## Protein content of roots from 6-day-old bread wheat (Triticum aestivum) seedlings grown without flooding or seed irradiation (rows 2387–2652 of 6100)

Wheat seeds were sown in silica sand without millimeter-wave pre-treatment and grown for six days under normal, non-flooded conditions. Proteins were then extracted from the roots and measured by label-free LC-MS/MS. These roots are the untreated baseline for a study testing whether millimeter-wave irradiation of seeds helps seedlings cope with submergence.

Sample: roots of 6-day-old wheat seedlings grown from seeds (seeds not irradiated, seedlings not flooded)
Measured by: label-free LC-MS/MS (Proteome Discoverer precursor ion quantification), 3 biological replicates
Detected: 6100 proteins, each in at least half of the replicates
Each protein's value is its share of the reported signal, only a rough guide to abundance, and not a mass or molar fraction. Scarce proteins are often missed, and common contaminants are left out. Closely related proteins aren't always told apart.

PKS_ER domain-containing protein (LOC123119786) [A0A3B6MME7]: 37 ppm; C2 domain-containing protein (LOC123188618) [A0A3B6DBF1]: 37 ppm; Transmembrane protein 147 (LOC123122945) [W5G0I2]: 37 ppm; Cytochrome b-c1 complex subunit Rieske, mitochondrial (LOC123137192) [A0A3B6PJZ0]: 37 ppm; MI domain-containing protein (LOC123045789) [A0A3B6C8P0]: 37 ppm; Uncharacterized protein (LOC123090469) [A0A3B6IM98]: 37 ppm; Germin-like protein (LOC123131313) [A0A3B6NUT7]: 37 ppm; Uncharacterized protein (LOC123124021) [A0A3B6N3R6]: 37 ppm; Uncharacterized protein (LOC123151383) [A0A3B6RCP9]: 37 ppm; Uncharacterized protein (LOC123098447) [A0A3B6JNR3]: 37 ppm; Ubiquitin-conjugating enzyme E2 2 (UBC2) [P25866]: 37 ppm; Uncharacterized protein (LOC123043615) [A0A3B6BZY0]: 37 ppm; Glutamyl-tRNA synthetase (LOC123061078) [A0A3B6EED3]: 37 ppm; NAD(P)H dehydrogenase (quinone) (LOC123077381) [A0A3B6GP60]: 37 ppm; Genome assembly, chromosome: II (CAMPLR22A2D_LOCUS1441) [A0A1D6DI56]: 37 ppm; YTH domain-containing protein (A0A3B6JNW8): 37 ppm; Uncharacterized protein (TRAES_3BF077700040CFD_c1) [W5D2H2]: 37 ppm; Fucosyltransferase (LOC123145608) [A0A3B6QLK7]: 37 ppm.
ATP synthase subunit beta (LOC123061849) [A0A3B6EIN4]: 37 ppm; Prolyl endopeptidase (LOC123149893) [A0A3B6RPN9]: 37 ppm; Remorin C-terminal domain-containing protein (LOC123046022) [A0A3B6C9T3]: 37 ppm; Mitochondrial glycoprotein (LOC123150563) [A0A3B6RH30]: 37 ppm; RRM domain-containing protein (LOC123181815) [A0A3B5ZWW8]: 37 ppm; RPN13_C domain-containing protein (LOC123056065) [A0A3B5Y249]: 37 ppm; Carbohydrate-binding-like fold protein (LOC123078360) [A0A3B6GVY5]: 37 ppm; Dirigent protein (LOC123188838) [A0A3B6AY63]: 36 ppm; Protein kinase domain-containing protein (A0A3B6ITE6): 36 ppm; Glutaredoxin domain-containing protein (A0A3B6EGC8): 36 ppm; Assimilatory sulfite reductase (ferredoxin) (LOC123061605) [A0A3B5Y4V5]: 36 ppm; Proteasome subunit alpha type (LOC123166017) [A0A1D6CXF2]: 36 ppm; Str_synth domain-containing protein (LOC123113335) [A0A3B6LTB5]: 36 ppm; Transmembrane 9 superfamily member (A0A3B6NVQ6): 36 ppm; DnaJ protein 2-like protein (T1S9X1): 36 ppm; Cytochrome P450 (CYP98A11) [Q70EV9]: 36 ppm; Ubiquitin fusion degradation protein (LOC123132470) [A0A3B6NLI7]: 36 ppm; 50S ribosomal protein L14, chloroplastic (LOC123119301) [A0A3B6MKK3]: 36 ppm.
Peptidase S26 domain-containing protein (LOC123043275) [A0A3B6C0L7]: 36 ppm; O-methyltransferase domain-containing protein (A0A3B6PTK6): 36 ppm; DUF1296 domain-containing protein (LOC123146468) [A0A3B5Z4E5]: 36 ppm; Triosephosphate isomerase, chloroplastic (LOC123104574) [A0A3B6KN33]: 36 ppm; Leucyl-tRNA synthetase (LOC123187800) [A0A3B6C250]: 36 ppm; Genome assembly, chromosome: II (rps7) [Q332M9]: 36 ppm; Uncharacterized protein (TRAES_3BF108200040CFD_c1) [A0A077S1Q4]: 36 ppm; GOLD domain-containing protein (LOC123159397) [A0A3B6SFH4]: 36 ppm; Uncharacterized protein (A0A3B6H3C3): 36 ppm; Endoglucanase (LOC123091027) [A0A3B6IKN1]: 36 ppm; Glycosyltransferase (LOC123145958) [A0A3B6QMB1]: 36 ppm; Dirigent protein (LOC123040114) [A0A3B6BXR6]: 36 ppm; Diadenosine tetraphosphate synthetase (LOC123170395) [A0A3B6TJ13]: 36 ppm; Nucleoid-associated protein (LOC123144055) [A0A3B6QCL4]: 36 ppm; AP-1 complex subunit gamma (LOC123156553) [A0A3B6SDM0]: 36 ppm; Peroxidase (LOC123048911) [A0A3B6D941]: 36 ppm; Protein kinase domain-containing protein (LOC123182391) [A0A3B5ZZB0]: 36 ppm; Uncharacterized protein (LOC123087715) [A0A3B6HYX7]: 36 ppm.
Glycosyltransferase (LOC123104434) [A0A3B6KLQ9]: 36 ppm; PPPDE domain-containing protein (LOC123128941) [A0A3B6NWF6]: 35 ppm; FCP1 homology domain-containing protein (TRAES_3BF003200110CFD_c1) [W5D698]: 35 ppm; ATP citrate synthase (TRAES_3BF059300030CFD_c1) [W5DFE7]: 35 ppm; Prefoldin subunit 6 (A0A3B6GSG2): 35 ppm; Chorismate mutase (TRAES_3BF003100010CFD_c1) [A0A077RUD3]: 35 ppm; Sulfotransferase (LOC123052137) [A0A3B6D9J6]: 35 ppm; Annexin (LOC123165576) [A0A3B6TGD2]: 35 ppm; Thioredoxin domain-containing protein (LOC123189811) [A0A3B6B298]: 35 ppm; Peroxidase (CAMPLR22A2D_LOCUS5724) [A0A1D5UL37]: 35 ppm; Bet_v_1 domain-containing protein (LOC123190352) [A0A3B6B4H9]: 35 ppm; Genome assembly, chromosome: II (CAMPLR22A2D_LOCUS2081) [A0A7H4LFT4]: 35 ppm; Xylose isomerase (CAMPLR22A2D_LOCUS1025) [W5C4N4]: 35 ppm; UBX domain-containing protein (LOC123124219) [A0A3B5YXV3]: 35 ppm; Uncharacterized protein (LOC123074698) [A0A3B6GTM0]: 35 ppm; La protein 1 (LOC123045906) [A0A3B6CBJ4]: 35 ppm; Uncharacterized protein (A0A3B6RI44): 35 ppm; Dirigent protein (LOC123040115) [A0A3B6BXX8]: 35 ppm.
Uncharacterized protein (LOC123051212) [A0A3B6D5G4]: 35 ppm; Peroxidase (LOC123099010) [A0A3B6JPX3]: 35 ppm; DUF7906 domain-containing protein (LOC123123539) [A0A3B6N0Z0]: 35 ppm; DM2 domain-containing protein (LOC123105128) [A0A3B6KPT6]: 35 ppm; Glucose-6-phosphate isomerase (LOC123112261) [A0A3B6LNA8]: 35 ppm; AMP-binding domain-containing protein (LOC123111042) [A0A3B6LIN4]: 35 ppm; SGNH_hydro domain-containing protein (LOC123060662) [A0A3B6EE17]: 35 ppm; Actin-related protein 4 (LOC123132616) [A0A3B6NPA7]: 35 ppm; AIR carboxylase (TRAES_3BF073700180CFD_c1) [W5CYH7]: 35 ppm; Uncharacterized protein (A0A3B6QC70): 35 ppm; Transmembrane 9 superfamily member (LOC123147090) [A0A3B6RJM7]: 35 ppm; Peroxidase (CAMPLR22A2D_LOCUS5726) [A0A1D5UU04]: 35 ppm; Uncharacterized protein (LOC123099134) [A0A3B6JQ62]: 35 ppm; Exocyst complex component SEC5 (LOC123045456) [A0A3B6C7B2]: 35 ppm; AB hydrolase-1 domain-containing protein (LOC123150651) [A0A3B6RDW2]: 35 ppm; AB hydrolase-1 domain-containing protein (LOC123167947) [A0A3B5ZTC2]: 35 ppm; 12-oxo-phytodienoic acid reductase 2 (OPR2) [A0A0A0S1W1]: 35 ppm; Acyl-coenzyme A oxidase (LOC123164276) [A0A3B6TAZ0]: 35 ppm.
Cysteine proteinase inhibitor (TRAES_3BF090800010CFD_c1) [W5CQ97]: 35 ppm; Clp R domain-containing protein (LOC123102898) [A0A3B6KF51]: 35 ppm; Ribosomal_L18e/L15P domain-containing protein (A0A3B6GVF2): 35 ppm; Importin N-terminal domain-containing protein (LOC123092440) [A0A3B6IU85]: 35 ppm; Serine/threonine-protein phosphatase (LOC123191059) [A0A3B5XWS0]: 35 ppm; Uncharacterized protein (LOC123038908) [A0A3B5XWG3]: 35 ppm; DUF538 domain-containing protein (LOC123091116) [A0A3B5YWC5]: 35 ppm; Histone H1 (P27806): 35 ppm; TPT domain-containing protein (LOC542971) [A0A3B6TF37]: 35 ppm; RRM domain-containing protein (LOC123156145) [A0A3B6SJA0]: 35 ppm; Aminotran_1_2 domain-containing protein (LOC123098037) [A0A3B6JK97]: 35 ppm; Uncharacterized protein (LOC123188652) [A0A3B6AWR5]: 34 ppm; FRIGIDA-like protein (LOC123068631) [A0A3B5Y6B3]: 34 ppm; Tudor domain-containing protein (LOC123150214) [A0A3B6RCM8]: 34 ppm; Subtilisin-like protease (A0A3B6LTP0): 34 ppm; AAA+ ATPase domain-containing protein (LOC123182914) [A0A3B6A0K1]: 34 ppm; Nudix hydrolase domain-containing protein (LOC123047478) [A0A3B6CGX2]: 34 ppm; AAI domain-containing protein (LOC123187892) [A0A3B6AUL0]: 34 ppm.
Endo-1,3(4)-beta-glucanase (LOC123111852) [A0A3B6LLR0]: 34 ppm; WPP domain-containing protein (LOC123188075) [A0A3B6AVC9]: 34 ppm; Ribosomal protein small subunit 3 (rps3) [A0A6F8Z1Z0]: 34 ppm; Phosphatidylinositol transfer protein Sec14p (SEC14p-5) [W5H2I7]: 34 ppm; Secretory protein (LOC123168059) [A0A3B5ZTI5]: 34 ppm; Mitogen-activated protein kinase (LOC543038) [A0A3B6SPB2]: 34 ppm; AAI domain-containing protein (LOC123154682) [A0A3B6RM21]: 34 ppm; Uncharacterized protein (LOC123123964) [A0A3B6N3H9]: 34 ppm; Uncharacterized protein (LOC543048) [A0A3B6FYX2]: 34 ppm; Peptidase A1 domain-containing protein (LOC123146008) [A0A3B6QML0]: 34 ppm; Cytokinin riboside 5'-monophosphate phosphoribohydrolase (LOC123078846) [A0A3B6GXE2]: 34 ppm; ABC transporter B family member 19 (LOC123190826) [A0A3B6B7J9]: 34 ppm; Acyl carrier protein (LOC123181831) [A0A3B5ZVS8]: 34 ppm; Uncharacterized protein (LOC123043727) [A0A3B6C0M6]: 34 ppm; Conserved oligomeric Golgi complex subunit 5 (LOC123130494) [A0A3B5YYC8]: 34 ppm; Hydrolase_4 domain-containing protein (LOC123111454) [A0A3B6LKB0]: 34 ppm; Glycosyltransferases (LOC606375) [A0A3B6RPP5]: 34 ppm; Low temperature-responsive RNA-binding protein (LTR) [M4VSR0]: 34 ppm.
CAP-Gly domain-containing protein (LOC123047615) [A0A3B6CJL0]: 34 ppm; Epimerase domain-containing protein (LOC123054732) [A0A3B6DNN9]: 34 ppm; Ribosomal_L18_c domain-containing protein (A0A3B6MZ25): 34 ppm; Uncharacterized protein (LOC123039901) [A0A3B5XWP2]: 34 ppm; H(+)/Pi cotransporter (PHT1.1-D1) [A0A0E3IEQ3]: 34 ppm; Uncharacterized protein (LOC123165377) [A0A1D6CJF1]: 34 ppm; Genome assembly, chromosome: II (CAMPLR22A2D_LOCUS144) [W5C7L3]: 34 ppm; Gamma-soluble NSF attachment protein (LOC123190445) [A0A3B6B5C9]: 33 ppm; Matrin-type domain-containing protein (LOC123061862) [A0A3B6EJX5]: 33 ppm; Galactokinase (LOC123114130) [A0A3B6LVV3]: 33 ppm; Agmatine deiminase (LOC123045708) [A0A3B6CAR6]: 33 ppm; DUF953 domain-containing protein (LOC123155721) [A0A3B6SH88]: 33 ppm; J domain-containing protein (LOC123097292) [A0A3B6JJW3]: 33 ppm; ENTH domain-containing protein (LOC123143454) [A0A3B5Z2Y5]: 33 ppm; SERPIN domain-containing protein (LOC123091134) [A0A3B6IPZ0]: 33 ppm; Protein GPR107 (TRAES_3BF117700030CFD_c1) [W5D5D8]: 33 ppm; E1 ubiquitin-activating enzyme (A0A3B6BZN8): 33 ppm; ADF-H domain-containing protein (LOC123105253) [A0A3B6KMV4]: 33 ppm.
Phospholipase D (LOC123171299) [A0A3B6TTA7]: 33 ppm; Usp domain-containing protein (LOC123190696) [A0A3B6B6Y3]: 33 ppm; SH3 domain-containing protein (LOC123044714) [A0A3B6C4F9]: 33 ppm; Peptidase A1 domain-containing protein (LOC123075496) [A0A3B6H0Q3]: 33 ppm; NTP_transferase domain-containing protein (LOC123092627) [A0A3B6IQV6]: 33 ppm; AAI domain-containing protein (A0A3B6RLW5): 33 ppm; Phosphoacetylglucosamine mutase (LOC123165166) [A0A3B6TC80]: 33 ppm; Peroxin-3 (LOC123110094) [A0A3B6LF53]: 33 ppm; COBRA-like protein (LOC543124) [Q6T252]: 33 ppm; Uncharacterized protein (LOC123143403) [A0A0C4BK50]: 33 ppm; glutathione transferase (LOC123125947) [A0A3B5XZ75]: 33 ppm; Transmembrane 9 superfamily member (LOC123091296) [A0A3B6IQM3]: 33 ppm; Glutathione transferase (LOC123102257) [A0A3B6KAC6]: 33 ppm; RanBD1 domain-containing protein (A0A3B5YXX2): 33 ppm; Non-lysosomal glucosylceramidase (LOC123156898) [A0A3B6SKU5]: 33 ppm; RRM domain-containing protein (LOC123144340) [A0A3B6QFL8]: 33 ppm; Phosphoserine aminotransferase (LOC123098468) [A0A3B6JL41]: 33 ppm; Glycosyltransferase (LOC123048971) [A0A3B6D933]: 32 ppm.
Heat shock 70 kDa protein 17 (LOC123128159) [A0A3B6NSR2]: 32 ppm; Endo-1,3(4)-beta-glucanase (LOC123103642) [A0A3B6KFK3]: 32 ppm; EF-hand domain-containing protein (LOC123164126) [A0A3B6TMW1]: 32 ppm; Bowman-Birk serine protease inhibitors family domain-containing protein (A0A3B6EBP8): 32 ppm; NTF2 domain-containing protein (LOC123071720) [A0A3B6FXA3]: 32 ppm; Aa_trans domain-containing protein (LOC123157166) [A0A3B6SEA4]: 32 ppm; Subtilisin-like protease (LOC123091124) [A0A3B6IMG4]: 32 ppm; Phosducin domain-containing protein (LOC123060409) [A0A3B6EBT9]: 32 ppm; DAO domain-containing protein (LOC123104246) [A0A3B6KLF2]: 32 ppm; Riboflavin synthase (LOC123110810) [A0A3B6LGA8]: 32 ppm; Aminopeptidase NAALADL1 (LOC123070639) [A0A3B6FQ38]: 32 ppm; Vacuolar protein sorting-associated protein 52 A (LOC123112346) [A0A3B6LNS7]: 32 ppm; Translation initiation factor eIF2B subunit delta (LOC123104908) [A0A3B6KLF4]: 32 ppm; Exocyst complex component Sec8 (LOC123157649) [A0A3B6RFV0]: 32 ppm; SLH domain-containing protein (LOC123159949) [A0A3B6S7U0]: 32 ppm; Nucleoporin Nup133/Nup155-like N-terminal domain-containing protein (LOC123092906) [A0A3B6IV67]: 32 ppm; Glycosyltransferase (LOC123043080) [A0A3B6BZ82]: 32 ppm; Protein-serine/threonine phosphatase (LOC123122600) [A0A3B6MY69]: 32 ppm.
DUF4704 domain-containing protein (LOC123190112) [A0A3B6B3M2]: 32 ppm; RRM domain-containing protein (LOC123061043) [A0A3B6EFH4]: 32 ppm; Protein-lysine N-methyltransferase TRAES_3BF007900010CFD_c1 (TRAES_3BF007900010CFD_c1) [A0A077RUH5]: 32 ppm; Aldo_ket_red domain-containing protein (A0A3B6NXQ9): 32 ppm; CN hydrolase domain-containing protein (LOC100682473) [A0A3B6NR71]: 32 ppm; Uncharacterized protein (LOC100125743) [A0A3B6PE82]: 32 ppm; AAI domain-containing protein (TRAES_3BF077200050CFD_c1) [A0A077RXR8]: 32 ppm; WD_REPEATS_REGION domain-containing protein (LOC123149006) [A0A3B6RQ35]: 32 ppm; Pentacotripeptide-repeat region of PRORP domain-containing protein (LOC123062288) [A0A3B6EP07]: 32 ppm; Ribosomal_TL5_C domain-containing protein (LOC123061394) [A0A3B6EFX0]: 32 ppm; Gnk2-homologous domain-containing protein (LOC123169753) [A0A3B6TH23]: 32 ppm; 4-coumarate--CoA ligase (LOC123097694) [A0A3B6JL53]: 32 ppm; 3-hydroxy-3-methylglutaryl coenzyme A synthase (LOC123165539) [A0A3B6TQQ6]: 32 ppm; 2-isopropylmalate synthase (LOC123120301) [A0A3B6MP06]: 32 ppm; Vac14_Fig4_bd domain-containing protein (LOC123098201) [A0A3B6JLH1]: 32 ppm; NEDD8-activating enzyme E1 catalytic subunit (TRAES_3BF029600010CFD_c1) [A0A077S011]: 31 ppm; Peptidase S59 domain-containing protein (LOC123084761) [A0A3B6HRH3]: 31 ppm; Glutaredoxin domain-containing protein (LOC123149342) [A0A1D6BLB8]: 31 ppm.
MHD1 domain-containing protein (LOC123121309) [A0A3B6MRA0]: 31 ppm; Uncharacterized protein (LOC123092591) [A0A3B6IUS6]: 31 ppm; Uncharacterized protein (LOC123098769) [A0A3B6JMD9]: 31 ppm; Phytanoyl-CoA dioxygenase (LOC123090828) [A0A3B6HWR8]: 31 ppm; Tubulin beta chain (LOC123095632) [A0A3B6JBY4]: 31 ppm; Protein FAM136A (LOC123091195) [A0A3B6IPA1]: 31 ppm; Uncharacterized protein (A0A3B6PF71): 31 ppm; AAA domain-containing protein (LOC123145169) [A0A3B6QGK3]: 31 ppm; 60S ribosomal protein L13 (LOC123147139) [A0A3B6RJP2]: 31 ppm; Chitinase (LOC123045882) [A0A3B6C8Z7]: 31 ppm; PCI domain-containing protein (LOC123149387) [A0A3B6R826]: 31 ppm; Uncharacterized protein (LOC123182800) [A0A3B6A021]: 31 ppm; Cytochrome b5 heme-binding domain-containing protein (LOC123181207) [A0A3B5ZSP5]: 31 ppm; Uncharacterized protein (LOC123183188) [A0A3B6A1A1]: 31 ppm; Uncharacterized protein (LOC123190609) [A0A3B6B764]: 31 ppm; Glycosyltransferase (LOC123061982) [A0A3B6EKD6]: 31 ppm; GSDH domain-containing protein (LOC123167165) [A0A3B6TN82]: 31 ppm; alanine--glyoxylate transaminase (LOC123084763) [A0A3B6HMZ7]: 31 ppm.
Large ribosomal subunit protein uL10c (LOC123107379) [A0A3B5YT49]: 31 ppm; 4-coumarate--CoA ligase (LOC123098882) [A0A3B6JNV4]: 31 ppm; U6 snRNA-associated Sm-like protein LSm3 (LSM3) [D8L9L5]: 31 ppm; Alpha-mannosidase (LOC123123515) [A0A3B6N140]: 31 ppm; tRNA (adenine(58)-N(1))-methyltransferase non-catalytic subunit TRM6 (LOC123073675) [A0A3B6GLN9]: 31 ppm; DUF1618 domain-containing protein (LOC123172865) [A0A1D6SDJ6]: 31 ppm; SEC7 domain-containing protein (A0A3B6SGY9): 31 ppm; Phospholipase D (LOC123163195) [A0A3B6SV41]: 31 ppm; AA_permease_C domain-containing protein (LOC123137727) [A0A3B6PLV7]: 31 ppm; Glyceraldehyde-3-phosphate dehydrogenase (LOC123136648) [A0A3B6PJM1]: 31 ppm; EF1_GNE domain-containing protein (LOC123187963) [A0A3B6AUH5]: 31 ppm; Phosphatidylinositol-specific phospholipase C X domain-containing protein (A0A3B6SL16): 31 ppm; IST1-like protein (LOC123080485) [A0A3B6H230]: 31 ppm; Serine/threonine-protein phosphatase 2A 55 kDa regulatory subunit B (A0A3B6NN24): 30 ppm; Endoplasmic reticulum vesicle transporter C-terminal domain-containing protein (LOC123097618) [A0A3B6JHL9]: 30 ppm; Uncharacterized protein (A0A3B6KC82): 30 ppm; Beta_elim_lyase domain-containing protein (LOC123099040) [A0A3B6JRA2]: 30 ppm; Phospholipase C (LOC123114074) [A0A3B6LWW9]: 30 ppm.
Large ribosomal subunit protein uL23m (LOC123165779) [A0A3B6TQV4]: 30 ppm; Uncharacterized protein (A0A3B6TC30): 30 ppm; DUF1421 domain-containing protein (LOC123077284) [A0A3B6GRT2]: 30 ppm; Nicalin (LOC123156525) [A0A3B6RHJ8]: 30 ppm; PfkB domain-containing protein (TRAES_3BF060600270CFD_c1) [A0A077RNW9]: 30 ppm; Uncharacterized protein (LOC123110224) [A0A3B6LFR9]: 30 ppm; DJ-1/PfpI domain-containing protein (LOC123147917) [A0A3B6RIB9]: 30 ppm; DnaJ homolog subfamily C member 2 (A0A3B6A3D9): 30 ppm; C2 domain-containing protein (A0A3B6JBK6): 30 ppm; FAS1 domain-containing protein (LOC123111548) [A0A3B6LKG2]: 30 ppm; 3-hydroxybutyryl-CoA dehydrogenase (LOC123079429) [A0A3B6H0K6]: 30 ppm; GTP-binding nuclear protein (A0A3B6SNM6): 30 ppm; Ran-binding protein (LOC100037595) [A0MA43]: 30 ppm; K Homology domain-containing protein (LOC123165864) [A0A3B6TSI9]: 30 ppm; Zerumbone synthase (LOC123123404) [A0A3B6N0F8]: 30 ppm; Glycosyltransferase (LOC123159778) [A0A3B6SBI7]: 30 ppm; MI domain-containing protein (LOC123045923) [A0A3B6C954]: 30 ppm; GSDH domain-containing protein (LOC123101930) [A0A3B6KB13]: 30 ppm.
FAD_binding_3 domain-containing protein (LOC123095165) [A0A3B6IWA6]: 30 ppm; Uncharacterized protein (LOC123105869) [A0A3B6KTG6]: 30 ppm; MBD6-5DS (LOC100049047) [W5G255]: 30 ppm; Aspergillus nuclease S(1) (LOC123186329) [A0A3B6B612]: 30 ppm; Endoglucanase (LOC123104563) [A0A3B6KN19]: 30 ppm; Uncharacterized protein (LOC123169528) [A0A3B6TMH9]: 30 ppm; Uncharacterized protein (LOC123047137) [A0A3B6CEX9]: 30 ppm; NAD(P)H dehydrogenase (quinone) (LOC123184821) [A0A3B6ASD7]: 30 ppm; Tim44 domain-containing protein (LOC123187884) [A0A3B6ATL3]: 30 ppm; Glycosyltransferase 61 catalytic domain-containing protein (LOC123167442) [A0A3B6TQ27]: 30 ppm; Protein kinase domain-containing protein (LOC123181434) [A0A3B5ZU73]: 30 ppm; Peroxidase (LOC123042915) [A0A3B6CJF7]: 30 ppm; NADPH--cytochrome P450 reductase (r2) [Q8VX49]: 30 ppm; TOG domain-containing protein (A0A3B6AWB5): 30 ppm.